== Mus musculus BUD13 homolog (Bud13) ==

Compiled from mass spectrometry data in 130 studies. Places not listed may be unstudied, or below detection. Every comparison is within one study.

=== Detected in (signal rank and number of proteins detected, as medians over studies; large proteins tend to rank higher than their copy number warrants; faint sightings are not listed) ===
  immortalized macrophages  no. 820 of 4900 (1 study)
  mIMCD3 cells  no. 2100 of 5400 (1 study)
  naive CD4+ T cells  no. 1900 of 4500 (1 study)
  Th2 cells  no. 2600 of 7200 (2 studies, 2100 to 3100)
  CGR8 cells  no. 2400 of 6000 (1 study)
  inhibitory forebrain neurons  no. 2000 of 3800 (1 study)
  pancreatic cancer cells  no. 2800 of 7100 (1 study)
  BV-2 cells  no. 2800 of 6200 (3 studies, 1900 to 5200)
  glomeruli  no. 3600 of 9700 (1 study)
  mast cells  no. 3100 of 6600 (1 study)
  induced regulatory T cells  no. 2300 of 3800 (1 study)
  retina  no. 3000 of 6100 (3 studies, 1500 to 3900)
  tenocytes  no. 3200 of 6200 (1 study)
  J774A.1 cells  no. 3100 of 5900 (1 study)
  activated CD4+ T cells  no. 2800 of 4600 (2 studies, 2700 to 2800)
  femur  no. 3200 of 6200 (1 study)
  naive CD8+ T cells  no. 2800 of 4700 (2 studies, 2700 to 2900)
  hepatoma cells  no. 3800 of 8600 (1 study)
  T cells  no. 3500 of 7400 (1 study)
  pluripotent stem cells  no. 3500 of 7000 (1 study)
  lymph node T cells  no. 3500 of 7000 (1 study)
  B cells  no. 3300 of 6000 (1 study)
  γδT17 cells  no. 3300 of 6100 (1 study)
  BMA3.1A7 cells  no. 3200 of 5500 (1 study)
  activated B cells  no. 3800 of 7800 (2 studies, 3300 to 4200)
  CD8+ T cells  no. 3500 of 6800 (9 studies, middle half 2700 to 4000)
  B16-F10 cells  no. 3700 of 7400 (1 study)
  colon  no. 4000 of 8700 (2 studies, 2200 to 5800)
  MIN6 cells  no. 3900 of 8300 (1 study)
  embryonic stem cells  no. 3300 of 5700 (13 studies, middle half 2700 to 3600)
  blastocyst  no. 2900 of 4400 (3 studies, 2800 to 3900)
  liver  no. 3600 of 6500 (3 studies, 2700 to 6100)
  spermatogonia  no. 3400 of 5900 (2 studies, 3000 to 3800)
  activated splenocytes  no. 3200 of 5000 (1 study)
  spermatocytes  no. 3700 of 7000 (1 study)
  pelvis  no. 3500 of 6100 (1 study)
  posterior presomitic mesoderm  no. 3900 of 7400 (1 study)
  MH22a cells  no. 3600 of 6300 (1 study)
  visceral adipose tissue  no. 4300 of 8700 (1 study)
  cancer-associated fibroblasts  no. 3400 of 5500 (1 study)
  CD4+ T cells  no. 3900 of 7400 (3 studies, 2800 to 4800)
  immortalized bone marrow-derived macrophages  no. 3700 of 6300 (1 study)
  anterior presomitic mesoderm  no. 4000 of 7500 (1 study)
  RAW264.7 cells  no. 3700 of 6200 (1 study)
  cortical neurons  no. 4000 of 7000 (2 studies, 2100 to 5800)
  gastruloids  no. 3500 of 5500 (1 study)
  head  no. 3600 of 5800 (1 study)
  somites  no. 4100 of 7500 (1 study)
  podocytes  no. 4100 of 7400 (1 study)
  blood progenitor cells  no. 4400 of 8300 (1 study)
  IMG microglial cells  no. 4300 of 7700 (2 studies, 3900 to 4600)
  forearm bone  no. 3900 of 6400 (1 study)
  C2C12 cells  no. 4100 of 7200 (1 study)
  Neuro-2a cells  no. 4200 of 7200 (2 studies, 3600 to 4700)
  round spermatids  no. 4200 of 7000 (1 study)
  embryo  no. 3800 of 5700 (1 study)
  microglia  no. 4100 of 6600 (4 studies, 3500 to 4600)
  subcutaneous adipose tissue  no. 4700 of 8700 (1 study)
  spleen B cells  no. 3900 of 5900 (2 studies, 3700 to 4200)
  E0771 cells  no. 4000 of 6000 (1 study)
  thymus  no. 4600 of 7900 (2 studies, 4100 to 5200)
  primary myoblasts  no. 4100 of 6000 (1 study)
  spleen  no. 4900 of 8600 (3 studies, 3300 to 6200)
  brown adipose tissue  no. 4700 of 7900 (1 study)
  cytotoxic T cells  no. 4400 of 6800 (2 studies)
  glomerulus  no. 4600 of 7400 (2 studies, 3900 to 5200)
  embryonic fibroblasts  no. 4600 of 6900 (5 studies, 3400 to 5000)
  bone marrow inflammatory monocytes  no. 4600 of 6700 (1 study)
  testis  no. 5200 of 8600 (1 study)
  ML-1 cells  no. 4800 of 7000 (1 study)
  bone marrow-derived macrophages  no. 5100 of 8000 (2 studies, 4700 to 5600)
  fibroblasts  no. 5100 of 7900 (1 study)
  spinal cord macrophages  no. 5500 of 8400 (1 study)
  ovary  no. 5400 of 7900 (1 study)
  colon epithelial cells  no. 5400 of 7700 (1 study)
  brain  no. 6600 of 9700 (2 studies, 6300 to 6900)

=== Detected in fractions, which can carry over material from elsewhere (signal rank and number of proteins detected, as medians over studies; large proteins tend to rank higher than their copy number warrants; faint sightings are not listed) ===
  embryonic stem cells, chromatin  no. 680 of 4200 (3 studies, 650 to 760)
  pluripotent stem cells, chromatin  no. 980 of 5600 (1 study)
  embryonic stem cells, nucleus  no. 1300 of 6700 (1 study)
  C2C12 cells, nucleus  no. 1700 of 5800 (1 study)

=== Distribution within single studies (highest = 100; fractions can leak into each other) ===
  microglia 100, BV-2 cells 43, cultured microglia 4
  fractions of neural stem cells: nucleus 100, cytosol 49, whole 47

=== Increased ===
  activated vs naive, in primary B cells from mouse lymph nodes: 1.9× (n=3)
  LPS and IL-4 (24 h) vs naive, in CD19+ B cells sorted from lymph nodes of adult C57BL/6 mice: 1.7× (n=3)
  anti-CD40 + IL-4 (40 h) vs naive, in B cells purified from lymph nodes of adult C57BL/6 mice: 2× (n=3)
  anti-IgM + anti-CD40 + IL-4 (40 h) vs naive, in B cells purified from lymph nodes of adult C57BL/6 mice: 1.5× (n=3)
  anti-IgM + IL-4 (40 h) vs naive, in B cells purified from lymph nodes of adult C57BL/6 mice: 1.6× (n=3)
  blastocyst vs full-grown oocyte, in blastocysts from C57BL/6J female x PWK/PhJ male mice, cultured in vitro from 8-cell embryos vs full-grown oocytes of C57BL/6J female mice: quantified only in Blastocyst (n=2)
  wild-type C. rodentium-attached cells (6 dpi) vs uninfected, in EpCAM+ colonic epithelial cells sorted from distal colon of C57BL/6 mice: 1.6× (n=3)
  CRM12 C. rodentium-attached cells (6 dpi) vs uninfected, in EpCAM+ colonic epithelial cells sorted from distal colon of C57BL/6 mice: 1.6× (n=3)
  Lonp1 siRNA knockdown (48 h) vs non-targeting siRNA, in immortalized mouse embryonic fibroblasts: quantified only in LONP1 KD (n=3)
  Clpp knockout plus Lonp1 knockdown vs control, in immortalized mouse embryonic fibroblasts: quantified only in CLPP KO + LONP1 KD (n=3)
  LPS (6 h) vs untreated, in immortalized mouse macrophages (wild type): 1.6× (n=3)
  LPS (6 h) vs untreated, in MARCKS knockout cells, in immortalized mouse macrophages with CRISPR MARCKS knockout: 1.5× (n=3)
  wild-type Citrobacter rodentium infection vs uninfected, in intestinal epithelial cells isolated from the colon of mice: 1.7× (n=2)
  ethanol vs untreated, in wild-type cells, in mouse kidney medullary (KM) cells: quantified only in WT EtOH (n=3)
  IgE and IL-4 vs untreated, in cultured primary mouse mast cells: 1.9× (n=4)
  IL-4 and IL-33 vs untreated, in cultured primary mouse mast cells: 1.6× (n=4)

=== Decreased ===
  Compound 27 Elovl1 inhibitor (5 days) vs vehicle, in cytoplasmic fraction of bone marrow cells from INR leukemic mice co-cultured with bone marrow endothelial cells: 1.6× (n=3)
  day 3 vs day 0 of reprogramming, CYLD-deficient, in mouse embryonic fibroblasts and early iPSC colonies during reprogramming with Yamanaka factors: 1.6× (n=3)
  Elp3 knockout vs control, both DMSO, in mouse EPP2 pancreatic cancer cells with doxycycline-induced Cas9: 1.6× (n=5)
  Ctu1 knockout vs control, both with 50 nM rapamycin, in mouse EPP2 pancreatic cancer cells with doxycycline-induced Cas9: 1.7× (n=5)
  Elp3 knockout vs control, both with 50 nM rapamycin, in mouse EPP2 pancreatic cancer cells with doxycycline-induced Cas9: 1.8× (n=5)
  50 nM rapamycin (40 h) vs DMSO in Ctu1 knockout cells, in mouse EPP2 pancreatic cancer cells with doxycycline-induced Cas9: 1.6× (n=5)
  50 nM rapamycin (40 h) vs DMSO in Elp3 knockout cells, in mouse EPP2 pancreatic cancer cells with doxycycline-induced Cas9: 1.6× (n=5)
  4 weeks vs 1 week of age, in kidney of C57BL/6J mice: 1.8× (n=10)
  postnatal day 5 vs day 2, in oocytes isolated from mouse ovaries: quantified only in P2 (n=6)
  24 h 2D culture of primary hepatocytes vs whole liver, in primary hepatocytes isolated from liver of adult male C57BL/6NTac mice and 2D-cultured vs liver of adult male C57BL/6NTac mice: 6.1× (n=8)
  heat stress vs control, in mouse RAW264.7 macrophage cells: 1.6× (n=3)

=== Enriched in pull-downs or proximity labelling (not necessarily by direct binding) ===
  anti-RBM5 rabbit antibody pull-down vs no-antibody control, wild type, in brain tissue of wild-type and R6/2 Huntington's disease model mice, co-immunoprecipitation: 4.3× (n=4)
  biotin-labelled p300 proximity pull-down vs no-biotin control, in streptavidin pull-downs from mouse embryonic stem cells expressing a p300 proximity-labelling fusion: quantified only in Plus biotin (n=6)
  mTurbo-RBM7 (10 min biotin) vs untagged cells (10 min biotin), in streptavidin pull-downs from mouse embryonic stem cells: quantified only in RBM7 10 min (n=3)
  HA ribosome pull-down vs control without HA, after transverse aortic constriction, in TRAP eluates from hearts of RiboTag mice: 2.7× (n=4)
  MCM2-TurboID pull-down vs control, in streptavidin pull-downs of biotinylated proteins from S-phase synchronized mouse NIH3T3 cells: 25× (n=2)
  POLE3-TurboID pull-down vs control, in streptavidin pull-downs of biotinylated proteins from S-phase synchronized mouse NIH3T3 cells: 29× (n=2)
  POLE4-TurboID pull-down vs control, in streptavidin pull-downs of biotinylated proteins from S-phase synchronized mouse NIH3T3 cells: 13× (n=2)

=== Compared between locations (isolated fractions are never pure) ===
  nucleus vs whole cell input, in mouse neural stem cells: 2.2× higher (n=4)
  nucleus vs cytosol, in mouse neural stem cells: 2× higher (n=4)

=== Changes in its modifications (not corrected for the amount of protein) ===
  S121 phosphorylation (Q8R149): chronic insulin vs untreated, both insulin-stimulated, in mouse 3T3-L1 adipocytes differentiated in culture: 2× higher (n=4)
  S121 and/or S122 phosphorylation (Q8R149): quizartinib (1.5 h) vs untreated, in mouse Ba/F3 cells expressing FLT3-ITD with the insertion in the juxtamembrane domain: 4.6× higher (n=4)
  S122 phosphorylation (Q8R149): chronic insulin vs untreated, both insulin-stimulated, in mouse 3T3-L1 adipocytes differentiated in culture: 1.9× higher (n=4)
  S135 phosphorylation (Q8R149): chronic insulin vs untreated, both insulin-stimulated, in mouse 3T3-L1 adipocytes differentiated in culture: 1.9× higher (n=4)
  S135 phosphorylation (Q8R149): ruxolitinib and EPO vs EPO alone, wild-type JAK2, in mouse Ba/F3 pro-B cells expressing JAK2: 1.8× higher (n=4)
  S148 phosphorylation (Q8R149): HBSS starvation (1 h) vs fed DMEM, in ULK1-re-expressing cells, in ULK1/ULK2 double knockout mouse embryonic fibroblasts: 1.9× lower (n=5)
  S161 phosphorylation (Q8R149): EPO vs untreated, wild-type JAK2, in mouse Ba/F3 pro-B cells expressing JAK2: 6× lower (n=4)
  S200 phosphorylation (Q8R149): day 3 vs day 1 after plating, Erk1 R84H, in mouse NIH3T3 cell clones stably expressing human Erk1: 2.5× higher (n=3)
  S238 phosphorylation (Q8R149): chronic insulin vs untreated, both insulin-stimulated, in mouse 3T3-L1 adipocytes differentiated in culture: 1.8× higher (n=4)
  S238 phosphorylation (Q8R149): MEK inhibitor vs DMSO, in mouse Ba/F3 pro-B cells expressing JAK2 V617F: 1.6× lower (n=4)
  S247 phosphorylation (Q8R149): 4OHT induction of cRAF-ErT2 (2 h) vs non-induced, both with DMSO, in Erk1-knockout, Erk2-null mouse embryonic stem cells expressing analogue-sensitive Erk2 Q103A and inducible cRAF-ErT2: 1.7× higher (n=3)
  S248 phosphorylation (Q8R149): chronic insulin vs untreated, both insulin-stimulated, in mouse 3T3-L1 adipocytes differentiated in culture: 1.6× lower (n=4)
  S248 phosphorylation (Q8R149): dexamethasone vs untreated, both insulin-stimulated, in mouse 3T3-L1 adipocytes differentiated in culture: 1.6× higher (n=4)
  S248 phosphorylation (Q8R149): TNF vs untreated, both insulin-stimulated, in mouse 3T3-L1 adipocytes differentiated in culture: 2.7× lower (n=4)
  S248 phosphorylation (Q8R149): dexamethasone vs untreated, both unstimulated, in mouse 3T3-L1 adipocytes differentiated in culture: 1.7× higher (n=4)
  S248 phosphorylation (Q8R149): TNF vs untreated, both unstimulated, in mouse 3T3-L1 adipocytes differentiated in culture: 2.7× lower (n=4)
  S251 phosphorylation (Q8R149): chronic insulin vs untreated, both insulin-stimulated, in mouse 3T3-L1 adipocytes differentiated in culture: 1.8× higher (n=4)
  S272 phosphorylation (Q8R149): JAK2 V617F vs wild-type JAK2, both untreated, in mouse Ba/F3 pro-B cells expressing JAK2: 2.3× higher (n=4)
  S297 phosphorylation (Q8R149): chronic insulin vs untreated, both insulin-stimulated, in mouse 3T3-L1 adipocytes differentiated in culture: 2× higher (n=4)
  S297 phosphorylation (Q8R149): antimycin A vs untreated, both insulin-stimulated, in mouse 3T3-L1 adipocytes differentiated in culture: 1.5× higher (n=4)
  S297 phosphorylation (Q8R149): ruxolitinib and EPO vs EPO alone, wild-type JAK2, in mouse Ba/F3 pro-B cells expressing JAK2: 2.4× lower (n=4)
  S297 phosphorylation (Q8R149): MEK inhibitor vs DMSO, in mouse Ba/F3 pro-B cells expressing JAK2 V617F: 3.3× lower (n=4)
  S297 phosphorylation (Q8R149): long-acting glucagon analogue vs vehicle, chow diet, in liver of mice: 1.6× lower (n=4)
  S320 phosphorylation (Q8R149): ruxolitinib and EPO vs EPO alone, wild-type JAK2, in mouse Ba/F3 pro-B cells expressing JAK2: 2× lower (n=4)
  S341 phosphorylation (Q8R149): chronic insulin vs untreated, both insulin-stimulated, in mouse 3T3-L1 adipocytes differentiated in culture: 1.9× higher (n=4)
  S341 phosphorylation (Q8R149): ruxolitinib and EPO vs EPO alone, wild-type JAK2, in mouse Ba/F3 pro-B cells expressing JAK2: 1.6× higher (n=4)
  S341 phosphorylation (Q8R149): 450 mOsm/l medium vs 350 mOsm/l control, both at 37 °C, in quiescent primary lung fibroblasts from mice, grown to confluence in culture: 1.4× lower (n=2)
  S344 phosphorylation (Q8R149): chronic insulin vs untreated, both insulin-stimulated, in mouse 3T3-L1 adipocytes differentiated in culture: 1.7× higher (n=4)
  S344 phosphorylation (Q8R149): 450 mOsm/l medium vs 350 mOsm/l control, both at 37 °C, in quiescent primary lung fibroblasts from mice, grown to confluence in culture: 1.4× lower (n=2)
  S376 phosphorylation (Q8R149): chronic insulin vs untreated, both insulin-stimulated, in mouse 3T3-L1 adipocytes differentiated in culture: 2.1× higher (n=4)
  S389 and/or S391 and/or S394 phosphorylation (Q8R149): 4OHT induction of cRAF-ErT2 (2 h) vs non-induced, both with DMSO, in Erk1-knockout, Erk2-null mouse embryonic stem cells expressing analogue-sensitive Erk2 Q103A and inducible cRAF-ErT2: 2.2× higher (n=3)
  T131 phosphorylation (Q8R149): chronic insulin vs untreated, both insulin-stimulated, in mouse 3T3-L1 adipocytes differentiated in culture: 1.7× higher (n=4)
  T131 phosphorylation (Q8R149): ruxolitinib and EPO vs EPO alone, wild-type JAK2, in mouse Ba/F3 pro-B cells expressing JAK2: 1.9× higher (n=4)
  T134 phosphorylation (Q8R149): chronic insulin vs untreated, both insulin-stimulated, in mouse 3T3-L1 adipocytes differentiated in culture: 1.8× higher (n=4)
  T134 phosphorylation (Q8R149): HBSS starvation (1 h) vs fed DMEM, in ULK1-re-expressing cells, in ULK1/ULK2 double knockout mouse embryonic fibroblasts: 1.5× lower (n=5)
  T144 and/or S148 phosphorylation (Q8R149): chronic insulin vs untreated, both insulin-stimulated, in mouse 3T3-L1 adipocytes differentiated in culture: 1.7× higher (n=4)
  T160 phosphorylation (Q8R149): HBSS starvation (1 h) vs fed DMEM, in ULK1-re-expressing cells, in ULK1/ULK2 double knockout mouse embryonic fibroblasts: 1.7× lower (n=5)
  T183 and/or S187 phosphorylation (Q8R149): chronic insulin vs untreated, both insulin-stimulated, in mouse 3T3-L1 adipocytes differentiated in culture: 1.6× higher (n=4)
  T196 phosphorylation (Q8R149): day 3 vs day 1 after plating, Erk1 R84H, in mouse NIH3T3 cell clones stably expressing human Erk1: 1.9× lower (n=3)
  T196 and/or S200 phosphorylation (Q8R149): chronic insulin vs untreated, both insulin-stimulated, in mouse 3T3-L1 adipocytes differentiated in culture: 1.6× higher (n=4)
  T222 and/or S226 phosphorylation (Q8R149): chronic insulin vs untreated, both insulin-stimulated, in mouse 3T3-L1 adipocytes differentiated in culture: 1.7× higher (n=4)